Title: TonB-dependent receptor (ZMO1040), Zymomonas mobilis

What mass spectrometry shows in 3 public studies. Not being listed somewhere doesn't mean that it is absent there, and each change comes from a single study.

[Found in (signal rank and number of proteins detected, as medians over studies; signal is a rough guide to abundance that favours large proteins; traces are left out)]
  cultured cells [#340 of 1500 (3 studies, 200 to 350)]

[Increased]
  minimal vs rich medium, anaerobic, stationary phase — Zymomonas mobilis ZM4 cells grown in minimal medium with glucose vs Zymomonas mobilis ZM4 cells grown in rich medium with glucose — quantified only in MMG anaerobic stationary (n=3)
  ammonium-limited shift to N2 fixation (2 h) vs ammonium-replete control at 2 h — anaerobic minimal-medium cultures of Zymomonas mobilis ZM4 grown on glucose — 1.6x (n=2)
  0.3 M ethanol vs untreated minimal medium — Zymomonas mobilis ZM4 cultures grown anaerobically — 6.8x (n=3)
  0.6 M ethanol vs untreated minimal medium — Zymomonas mobilis ZM4 cultures grown anaerobically — 3.9x (n=3)
  0.8 M ethanol vs untreated minimal medium — Zymomonas mobilis ZM4 cultures grown anaerobically — 2.5x (n=3)

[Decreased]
  25% hydrolysate vs minimal medium — Zymomonas mobilis ZM4 cultures grown anaerobically — 22x (n=3)
  50% hydrolysate vs minimal medium — Zymomonas mobilis ZM4 cultures grown anaerobically — 1000x (n=3)
  100% hydrolysate vs minimal medium — Zymomonas mobilis ZM4 cultures grown anaerobically — 75x (n=3)
  0.15 M isobutanol vs untreated minimal medium — Zymomonas mobilis ZM4 cultures grown anaerobically — 32x (n=4)